Fjoh_2131 Cystathionine gamma-synthase in Flavobacterium johnsoniae [A5FI08]

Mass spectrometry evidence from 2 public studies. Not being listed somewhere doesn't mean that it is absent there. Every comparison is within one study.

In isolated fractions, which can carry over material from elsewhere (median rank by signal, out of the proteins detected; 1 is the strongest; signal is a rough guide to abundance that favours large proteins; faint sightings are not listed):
  cultured cells, soluble fraction — #42 of 2400 (1 study)
  cultured cells, outer membrane — #71 of 1800 (1 study)
  cultured cells, culture medium — #140 of 1200 (1 study)
  cultured cells, membranes — #220 of 1800 (1 study)